**Culture-medium proteins of phosphate-starved versus phosphate-replete fission yeast (Schizosaccharomyces pombe) (1 to 259 of 1296)**

Fission yeast cells were moved either to a defined synthetic medium without phosphate or to the same medium with phosphate, and were grown for 12 hours. Proteins in the cell-free medium were then compared. Phosphate starvation switches on the PHO regulon, which includes the acid phosphatase Pho1 and the predicted secreted 5'-nucleotidases SPBPB2B2.06c (Efn1) and SPAC1039.02 (Efn2). Starvation also represses ribosome production and slows growth.

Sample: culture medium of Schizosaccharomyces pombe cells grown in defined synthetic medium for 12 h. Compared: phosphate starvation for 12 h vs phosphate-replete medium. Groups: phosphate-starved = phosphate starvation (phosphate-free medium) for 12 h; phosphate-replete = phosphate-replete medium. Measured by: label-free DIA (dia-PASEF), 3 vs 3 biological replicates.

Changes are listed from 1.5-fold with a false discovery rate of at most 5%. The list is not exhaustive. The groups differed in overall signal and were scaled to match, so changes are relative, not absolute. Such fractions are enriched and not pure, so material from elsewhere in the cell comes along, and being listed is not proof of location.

Of 2691 proteins compared, 721 were higher and 575 lower in “phosphate-starved” than in “phosphate-replete”.

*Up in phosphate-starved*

| Gene | Description | Factor | Same direction in |
| --- | --- | --- | --- |
| SPBPB2B2.06c | Uncharacterized protein PB2B2.06c | 160x | 3/3 |
| SPBC119.03 | Probable catechol O-methyltransferase 1 | 23x | 3/3 |
| ste20 | Target of rapamycin complex 2 subunit ste20 | 20x | 3/3 |
| SPBC800.11 | Uncharacterized protein C800.11 | 19x | 3/3 |
| SPAC922.03 | Probable 1-aminocyclopropane-1-carboxylate deaminase | 16x | 3/3 |
| SPAC27D7.11c | Uncharacterized but2-like protein C27D7.11c | 14x | 3/3 |
| SPBC30D10.14 | Uncharacterized AIM2 family protein C30D10.14 | 14x | 3/3 |
| hsp3101 | Glutathione-independent glyoxalase hsp3101 | 14x | 3/3 |
| inv1 | Invertase | 13x | 3/3 |
| SPAC13C5.04 | Putative glutamine amidotransferase-like protein C13C5.04 | 12x | 3/3 |
| plr1 | Pyridoxal reductase | 12x | 3/3 |
| SPBPB21E7.09 | Probable L-asparaginase 3 | 12x | 3/3 |
| yakc | Aldo-keto reductase yakc [NADP(+)] | 12x | 3/3 |
| gpd3 | Glyceraldehyde-3-phosphate dehydrogenase 2 | 11x | 3/3 |
| pho1 | Acid phosphatase | 11x | 3/3 |
| sxa2 | Carboxypeptidase sxa2 | 11x | 3/3 |
| zta1 | Probable quinone oxidoreductase | 11x | 3/3 |
| rib5 | Riboflavin synthase | 11x | 3/3 |
| SPBC1271.09 | Probable metabolite transport protein C1271.09 | 11x | 3/3 |
| SPBC216.03 | UPF0659 protein C216.03 | 10x | 3/3 |
| SPBC12C2.04 | Uncharacterized protein C12C2.04 | 10x | 3/3 |
| yam8 | Stretch-activated cation channel yam8 | 10x | 3/3 |
| egt2 | Hercynylcysteine sulfoxide lyase | 10x | 3/3 |
| plb5 | Probable lysophospholipase 5 | 9.7x | 3/3 |
| SPBC8E4.04 | Uncharacterized oxidoreductase C8E4.04 | 9.7x | 3/3 |
| mog1 | Nuclear import protein mog1 | 9.5x | 3/3 |
| SPAC1399.04c | Uracil phosphoribosyltransferase 2 | 9.3x | 3/3 |
| urg3 | Protein urg3 | 9.3x | 3/3 |
| SPAC2E1P3.01 | Zinc-type alcohol dehydrogenase-like protein C2E1P3.01 | 9.3x | 3/3 |
| fic1 | Ingression protein fic1 | 9.3x | 3/3 |
| SPAC3G9.11c | Putative pyruvate decarboxylase C3G9.11c | 9.2x | 3/3 |
| SPCC1393.13 | Damage-control phosphatase SPCC1393.13 | 9.1x | 3/3 |
| SPBC31F10.02 | Putative esterase C31F10.02 | 8.9x | 3/3 |
| mug182 | NAD(P)H-hydrate epimerase | 8.8x | 3/3 |
| bgs1 | 1,3-beta-glucan synthase component bgs1 | 8.8x | 3/3 |
| SPAC2E11.15 | Uncharacterized protein UNK4,15 | 8.6x | 3/3 |
| SPAC1039.06 | D-serine dehydratase | 8.4x | 3/3 |
| SPBC21C3.12c | Thioredoxin domain-containing protein C21C3.12c | 8.4x | 3/3 |
| SPAC19G12.09 | NAD/NADP-dependent indole-3-acetaldehyde reductase | 8.4x | 3/3 |
| isp6 | Sexual differentiation process putative subtilase-type proteinase isp6 | 8.3x | 3/3 |
| SPAC806.04c | Damage-control phosphatase SPAC806.04c | 8.2x | 3/3 |
| SPBC725.03 | Uncharacterized protein C725.03 | 8.1x | 3/3 |
| prw1 | RbAp48-related WD40 repeat-containing protein prw1 | 8.1x | 3/3 |
| SPBC8E4.01c | Putative inorganic phosphate transporter C8E4.01c | 7.9x | 3/3 |
| vma13 | V-type proton ATPase subunit H | 7.9x | 3/3 |
| suc22 | Ribonucleoside-diphosphate reductase small chain | 7.8x | 3/3 |
| ade7 | Phosphoribosylaminoimidazole-succinocarboxamide synthase | 7.8x | 3/3 |
| SPAC8E11.04c | Acyl-protein thioesterase 1 | 7.8x | 3/3 |
| SPAC2F3.05c | Uncharacterized oxidoreductase C2F3.05c | 7.8x | 3/3 |
| SPAP32A8.02 | Uncharacterized oxidoreductase P32A8.02 | 7.8x | 3/3 |
| ade2 | Adenylosuccinate synthetase | 7.6x | 3/3 |
| SPAC513.07 | Putative uncharacterized oxidoreductase C513.07 | 7.6x | 3/3 |
| ssb2 | Replication factor A protein 2 | 7.5x | 3/3 |
| sec14 | Sec14 cytosolic factor | 7.5x | 3/3 |
| exg1 | Glucan 1,3-beta-glucosidase 1 | 7.4x | 3/3 |
| SPAC3G6.07 | Uncharacterized protein C3G6.07 | 7.4x | 3/3 |
| SPBC1683.01 | Putative inorganic phosphate transporter C1683.01 | 7.4x | 3/3 |
| SPBC365.01 | CRAL-TRIO domain-containing protein C365.01 | 7.3x | 3/3 |
| SPCC61.05 | Uncharacterized membrane protein C61.05 | 7.3x | 3/3 |
| emc1 | ER membrane protein complex subunit 1 | 7.3x | 3/3 |
| SPAC30D11.01c | Uncharacterized family 31 glucosidase C30D11.01c | 7.2x | 3/3 |
| SPAC29B12.11c | UPF0664 stress-induced protein C29B12.11c | 7.2x | 3/3 |
| SPBC32F12.10 | Phosphoglucomutase | 7.2x | 3/3 |
| gdi1 | Probable secretory pathway GDP dissociation inhibitor 1 | 7.2x | 3/3 |
| alp5 | Actin-related protein 4 | 7.1x | 3/3 |
| hsp16 | Heat shock protein 16 | 7.1x | 3/3 |
| SPAC25B8.12c | Uncharacterized hydrolase C25B8.12c | 7.1x | 3/3 |
| SPAC4H3.08 | Uncharacterized oxidoreductase C4H3.08 | 7.1x | 3/3 |
| thr1 | Homoserine kinase | 7x | 3/3 |
| pi028 | Uncharacterized protein P22H7.03 | 7x | 3/3 |
| hom3 | Aspartokinase | 7x | 3/3 |
| SPBC460.02c | Putative glutathione S-transferase C460.02c | 7x | 3/3 |
| vma5 | V-type proton ATPase subunit C | 6.9x | 3/3 |
| pun1 | SUR7 family protein pun1 | 6.8x | 3/3 |
| tal1 | Transaldolase | 6.7x | 3/3 |
| chr4 | Chitin synthase regulatory factor 4 | 6.7x | 3/3 |
| dak1 | Dihydroxyacetone kinase 1 | 6.6x | 3/3 |
| gpd1 | Glycerol-3-phosphate dehydrogenase [NAD(+)] 1 | 6.5x | 3/3 |
| SPBC1711.08 | Uncharacterized protein C1711.08 | 6.5x | 3/3 |
| SPAC1D4.02c | Uncharacterized protein C1D4.02c | 6.5x | 3/3 |
| yos9 | Protein OS-9 homolog | 6.5x | 3/3 |
| SPAC1F7.10 | Uncharacterized protein C1F7.10 | 6.5x | 3/3 |
| gmh2 | Probable alpha-1,2-galactosyltransferase gmh2 | 6.5x | 3/3 |
| SPBC16A3.02c | Zinc-type alcohol dehydrogenase-like protein C16A3.02c | 6.4x | 3/3 |
| SPAC1039.11c | Uncharacterized family 31 glucosidase C1039.11c | 6.4x | 3/3 |
| rpn7 | 26S proteasome regulatory subunit rpn7 | 6.4x | 3/3 |
| SPCC576.02 | Uncharacterized protein C576.02 | 6.4x | 3/3 |
| rmt1 | Protein arginine N-methyltransferase 1 | 6.3x | 3/3 |
| dlc2 | Dynein light chain 1, cytoplasmic | 6.3x | 3/3 |
| urg2 | Putative uracil phosphoribosyltransferase urg2 | 6.3x | 3/3 |
| gst2 | Glutathione S-transferase 2 | 6.2x | 3/3 |
| SPAC27D7.09c | Uncharacterized but2-like protein C27D7.09c | 6.1x | 3/3 |
| ntf2 | Nuclear transport factor 2 | 6.1x | 3/3 |
| SPCC61.03 | ATP-dependent (S)-NAD(P)H-hydrate dehydratase | 6.1x | 3/3 |
| bgl2 | Glucan 1,3-beta-glucosidase | 6.1x | 3/3 |
| cdc3 | Profilin | 6x | 3/3 |
| plb4/SPBC1348.10c | Probable lysophospholipase 4 | 6x | 3/3 |
| SPAC26H5.09c | Uncharacterized oxidoreductase C26H5.09c | 5.9x | 3/3 |
| ykt6 | Synaptobrevin homolog ykt6 | 5.9x | 3/3 |
| SPBP4H10.12 | UPF0303 protein P4H10.12 | 5.8x | 3/3 |
| hxk2 | Hexokinase-2 | 5.8x | 3/3 |
| vtc2 | Vacuolar transporter chaperone complex subunit 2 | 5.7x | 3/3 |
| SPAC1039.02 | Uncharacterized protein C1039.02 | 5.7x | 3/3 |
| SPAC3A11.11c | Uncharacterized oxidoreductase C3A11.11c | 5.7x | 3/3 |
| mug191 | Meiotically up-regulated gene 191 protein | 5.7x | 3/3 |
| tms1 | Sorbitol dehydrogenase | 5.6x | 3/3 |
| hcs1 | Hydroxymethylglutaryl-CoA synthase | 5.6x | 3/3 |
| exg3 | Glucan 1,3-beta-glucosidase 3 | 5.6x | 3/3 |
| dim1 | Mitosis protein dim1 | 5.6x | 3/3 |
| pan6 | Pantoate--beta-alanine ligase | 5.6x | 3/3 |
| SPAPB1E7.04c | Chitinase-like protein PB1E7.04c | 5.5x | 3/3 |
| frg1 | Protein frg1 | 5.5x | 3/3 |
| ecm33 | Cell wall protein ecm33 | 5.5x | 3/3 |
| SPBC12C2.07c | Spermidine synthase | 5.5x | 3/3 |

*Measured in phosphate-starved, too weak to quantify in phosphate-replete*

| Symbol | Description | Replicates detected |
| --- | --- | --- |
| SPBC725.10 | Translocator protein homolog | 3/3 |
| SPBC1773.03c | Uncharacterized aminotransferase C1771.03c | 3/3 |
| fmp46 | Putative redox protein fmp46, mitochondrial | 3/3 |
| SPBC1773.06c | Zinc-type alcohol dehydrogenase-like protein C1773.06c | 3/3 |
| SPBC1105.08 | Transmembrane 9 superfamily protein C1105.08 | 3/3 |
| dml1 | Protein dml1 | 3/3 |
| pca1 | Metacaspase-1 | 3/3 |

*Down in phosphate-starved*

| Gene name | Name | Factor | Same direction in |
| --- | --- | --- | --- |
| SPBC21C3.19 | SDO1-like protein C21C3.19 | 8.2x | 3/3 |
| mae2 | NAD-dependent malic enzyme | 5.7x | 3/3 |
| rlp7 | Large ribosomal subunit protein uL30A | 5.5x | 3/3 |
| wtf14 | Wtf element wtf14 | 5.1x | 3/3 |
| rbp28 | Pre-rRNA-processing protein pno1 | 5x | 2/2 |
| SPCC550.11 | Probable importin c550.11 | 4.9x | 3/3 |
| rrp36 | rRNA biogenesis protein rrp36 | 4.9x | 3/3 |
| fyv4 | Small ribosomal subunit protein mS41 | 4.4x | 3/3 |
| SPBC2D10.19c | Uncharacterized protein C2D10.19c | 4.4x | 3/3 |
| aap1 | Amino-acid permease 1 | 4.3x | 3/3 |
| SPAC683.02c | Uncharacterized protein C683.02c | 4.3x | 3/3 |
| SPCC965.13 | Uncharacterized transporter C965.13 | 4.2x | 3/3 |
| SPBC29A3.16 | Ribosome biogenesis regulatory protein homolog | 4.2x | 3/3 |
| sod2 | Superoxide dismutase [Mn], mitochondrial | 4.1x | 3/3 |
| tam10 | Uncharacterized protein tam10 | 4.1x | 3/3 |
| thi1 | Thiamine repressible genes regulatory protein thi1 | 4x | 2/2 |
| amo1 | Nucleoporin-like protein amo1 | 4x | 3/3 |
| SPAC1705.02 | SERF-like protein C1705.02 | 3.9x | 3/3 |
| SPBC56F2.08c | Pumilio domain-containing protein C56F2.08c | 3.7x | 3/3 |
| vht1 | Vitamin H transporter 1 | 3.7x | 3/3 |
| mtr4 | ATP-dependent RNA helicase mtr4 | 3.7x | 3/3 |
| utp23 | rRNA-processing protein utp23 | 3.7x | 3/3 |
| rpp103 | Large ribosomal subunit protein P1C | 3.7x | 3/3 |
| pam18 | Mitochondrial import inner membrane translocase subunit tim14 | 3.6x | 3/3 |
| SPBC1539.06 | Putative acyl-CoA-binding protein | 3.6x | 3/3 |
| cyp4 | Peptidyl-prolyl cis-trans isomerase B | 3.5x | 3/3 |
| SPAC18B11.06 | Uncharacterized protein C18B11.06 | 3.4x | 3/3 |
| tfa1 | Transcription initiation factor IIE subunit alpha | 3.4x | 3/3 |
| rpl702 | Large ribosomal subunit protein uL30B | 3.4x | 3/3 |
| SPAC4H3.09 | Putative acyl carrier protein, mitochondrial | 3.4x | 3/3 |
| lsg1 | Large subunit GTPase 1 | 3.4x | 3/3 |
| dep1 | Transcriptional regulatory protein dep1 | 3.3x | 3/3 |
| N118 | Uncharacterized protein C31G5.21 | 3.3x | 2/2 |
| mrpl12 | Large ribosomal subunit protein bL12m | 3.3x | 3/3 |
| svp26 | Protein svp26 | 3.3x | 3/3 |
| rpp101 | Large ribosomal subunit protein P1A | 3.3x | 3/3 |
| aat1 | Amino acid transporter 1 | 3.2x | 3/3 |
| tsr2 | Pre-rRNA-processing protein tsr2 | 3.2x | 3/3 |
| sts5 | Protein sts5 | 3.2x | 3/3 |
| rix1 | Pre-rRNA-processing protein rix1 | 3.2x | 3/3 |
| SPCC24B10.18 | UPF0390 protein C24B10.18 | 3.2x | 3/3 |
| SPBC215.06c | UPF0743 protein C215.06c | 3.1x | 3/3 |
| SPBC32H8.05 | UPF0642 protein C32H8.05 | 3.1x | 3/3 |
| rrp17 | Ribosomal RNA-processing protein 17 | 3.1x | 3/3 |
| rpl3401/rpl3402 | Large ribosomal subunit protein eL34A | 3.1x | 3/3 |
| SPAC2E1P5.05 | Uncharacterized WD repeat-containing protein C2E1P5.05 | 3.1x | 3/3 |
| SPBP4H10.18c | Uncharacterized protein P4H10.18c | 3.1x | 3/3 |
| SPAC6C3.02c | Uncharacterized protein C6C3.02c | 3.1x | 3/3 |
| SPAC9.02c | Uncharacterized N-acetyltransferase C9.02c | 3.1x | 3/3 |
| new4 | Uncharacterized protein new4 | 3x | 3/3 |
| rad2 | Flap endonuclease 1 | 3x | 3/3 |
| lea1 | U2 small nuclear ribonucleoprotein A' | 3x | 2/2 |
| SPAC3A12.13c | Probable eukaryotic translation initiation factor 3 subunit J | 3x | 3/3 |
| SPBC12C2.03c | Uncharacterized FAD-binding protein C12C2.03c | 3x | 3/3 |
| SPBC887.17 | Putative xanthine/uracil permease C887.17 | 3x | 3/3 |
| pgk1 | Phosphoglycerate kinase | 2.9x | 3/3 |
| taf2 | Transcription initiation factor TFIID subunit 2 | 2.9x | 3/3 |
| SPCC1739.07 | Exosome complex protein C1739.07 | 2.9x | 3/3 |
| SPBP23A10.03c | Succinate dehydrogenase assembly factor 3, mitochondrial | 2.9x | 3/3 |
| ins1 | INSIG family protein | 2.9x | 3/3 |
| rrp7 | Ribosomal RNA-processing protein 7 | 2.9x | 3/3 |
| SPBC29A10.12 | Coiled-coil domain-containing protein 124 homolog | 2.9x | 3/3 |
| fcf2 | rRNA-processing protein fcf2 | 2.9x | 2/2 |
| fip1 | Plasma membrane iron permease | 2.9x | 3/3 |
| rps2501/rps2502 | Small ribosomal subunit protein eS25B | 2.9x | 3/3 |
| nte1 | Lysophospholipase NTE1 | 2.9x | 3/3 |
| SPAC23C4.09c | Uncharacterized protein C23C4.09c | 2.9x | 3/3 |
| rrp12 | Putative ribosomal RNA-processing protein 12 | 2.8x | 3/3 |
| elp1 | Elongator complex protein 1 | 2.8x | 3/3 |
| sif2 | Sad1-interacting factor 2 | 2.8x | 2/2 |
| SPBC16E9.10c | Uncharacterized AAA domain-containing protein C16E9.10c | 2.8x | 3/3 |
| alp31 | Tubulin-specific chaperone A | 2.8x | 3/3 |
| SPCC23B6.02c | Shuttling pre-60S factor C23B6.02c | 2.8x | 3/3 |
| SPCC550.15c | Cytoplasmic 60S subunit biogenesis factor SPCC550.15c | 2.8x | 3/3 |
| rpb6 | DNA-directed RNA polymerases I, II, and III subunit RPABC2 | 2.8x | 3/3 |
| SPAC11G7.01 | Uncharacterized serine-rich protein C11G7.01 | 2.8x | 3/3 |
| ubp16 | Probable ubiquitin carboxyl-terminal hydrolase 16 | 2.8x | 3/3 |
| ctr4 | Copper transport protein ctr4 | 2.8x | 3/3 |
| thi9 | Thiamine transporter thi9 | 2.8x | 3/3 |
| kgd4 | Alpha-ketoglutarate dehydrogenase subunit 4, mitochondrial | 2.7x | 3/3 |
| efg1 | rRNA-processing protein efg1 | 2.7x | 3/3 |
| SPAC222.17 | Uncharacterized protein C222.17 | 2.7x | 3/3 |
| SPBC1711.05 | LisH domain-containing protein C1711.05 | 2.7x | 3/3 |
| tef5 | Elongation factor 1-beta | 2.7x | 3/3 |
| gar1 | H/ACA ribonucleoprotein complex subunit gar1 | 2.7x | 3/3 |
| coq7 | 5-demethoxyubiquinone hydroxylase, mitochondrial | 2.7x | 3/3 |
| rhp23 | UV excision repair protein rhp23 | 2.7x | 3/3 |
| SPBC2A9.11c | THP3 homolog C2A9.11c | 2.7x | 3/3 |
| cwf26 | Pre-mRNA-splicing factor cwf26 | 2.7x | 3/3 |
| med27 | Mediator of RNA polymerase II transcription subunit 27 | 2.7x | 3/3 |
| SPCC613.01 | Uncharacterized protein CC613.01 | 2.7x | 3/3 |
| rfc2 | Replication factor C subunit 2 | 2.7x | 3/3 |
| grc3 | Polynucleotide 5'-hydroxyl-kinase grc3 | 2.6x | 3/3 |
| pi003 | WW domain-containing protein C11B10.08 | 2.6x | 3/3 |
| rpl1801 | Large ribosomal subunit protein eL18A | 2.6x | 3/3 |
| SPAC22H10.02 | Uncharacterized protein C22H10.02 | 2.6x | 3/3 |
| dbp7 | ATP-dependent RNA helicase dbp7 | 2.6x | 3/3 |
| sda1 | Protein sda1 | 2.6x | 3/3 |
| tim8 | Mitochondrial import inner membrane translocase subunit tim8 | 2.6x | 3/3 |
| SPAC56E4.03 | Aromatic amino acid aminotransferase C56E4.03 | 2.6x | 3/3 |
| mug134 | mRNA stability protein mug134 | 2.6x | 3/3 |
| rpl2702 | Large ribosomal subunit protein eL27B | 2.6x | 3/3 |
| grx1 | Glutaredoxin-1 | 2.5x | 3/3 |
| prp18 | Pre-mRNA-splicing factor 18 | 2.5x | 3/3 |
| cwf18 | Pre-mRNA-splicing factor cwf18 | 2.5x | 3/3 |
| dsc2 | DSC E3 ubiquitin ligase complex subunit 2 | 2.5x | 3/3 |
| utp11 | Probable U3 small nucleolar RNA-associated protein 11 | 2.5x | 3/3 |
| cta1 | Catalase | 2.5x | 3/3 |
| plo1 | Serine/threonine-protein kinase plo1 | 2.5x | 3/3 |
| rpp102 | Large ribosomal subunit protein P1B | 2.5x | 3/3 |
| SPBC25H2.15 | Probable 20S rRNA accumulation protein 4 | 2.5x | 3/3 |
| SPAC3A11.13 | Probable prefoldin subunit 6 | 2.5x | 3/3 |
| cwf14 | Pre-mRNA-splicing factor cwf14 | 2.5x | 3/3 |
| rrp14c | Ribosomal RNA-processing protein 14-C | 2.5x | 2/2 |

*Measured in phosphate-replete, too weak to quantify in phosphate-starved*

| Gene name | Name | Replicates detected |
| --- | --- | --- |
| SPBC13G1.05 | Endoplasmic reticulum membrane protein 65 | 3/3 |
| ibp1 | Dual specificity phosphatase ibp1 | 3/3 |
| SPAC1071.03c | Uncharacterized protein C1071.03c | 3/3 |
| SPCC550.01c | Coiled-coil-helix-coiled-coil-helix domain-containing protein C550.01c | 3/3 |
| SPAC1071.09c | Uncharacterized J domain-containing protein SPAC1071.09c | 3/3 |
| rnh202 | Ribonuclease H2 subunit B | 3/3 |
| mrpl20 | Large ribosomal subunit protein mL58 | 3/3 |
| cox19 | Cytochrome c oxidase assembly protein cox19, mitochondrial | 3/3 |
| SPCC1739.06c | Probable uroporphyrinogen-III C-methyltransferase | 3/3 |
| vac7 | Vacuolar segregation protein 7 | 3/3 |
| mde4 | Monopolin complex subunit mde4 | 3/3 |
| dre4 | Pre-mRNA-splicing factor dre4 | 3/3 |
| ulp2 | Ubiquitin-like-specific protease 2 | 3/3 |
| pmp1 | Tyrosine-protein phosphatase pmp1 | 3/3 |
| SPAC20H4.06c | Uncharacterized protein C20H4.06c | 3/3 |
| vsb1 | Vacuolar basic amino acid transporter vsb1 | 3/3 |
| SPAC2G11.04 | Uncharacterized protein C2G11.04 | 3/3 |
| pop1 | Ribonucleases P/MRP protein subunit pop1 | 3/3 |
| SPCC16C4.20c | Uncharacterized protein C16C4.20c | 3/3 |
| sgt1 | Protein ecdysoneless homolog | 3/3 |
| SPAC17C9.15c | Uncharacterized protein C17C9.15c | 3/3 |
| rex4 | RNA exonuclease 4 | 3/3 |
| pxa1 | PXA domain protein 1 | 3/3 |
| SPAC1834.10c | Uncharacterized protein C1834.10c | 3/3 |

SPBPB2B2.06c (Efn1) shows by far the largest rise, and Pho1 also rises, consistent with phosphate scavenging outside the cell. Many cytoplasmic enzymes increase as well, among them stress-associated ones such as hsp3101 and gpd3, while ribosome-biogenesis and rRNA-processing proteins (rlp7, rbp28, rrp36, utp23) fall. Intracellular proteins in the medium probably come from leakage or lysis, so these shifts likely mirror changes inside the cells and are not secretion.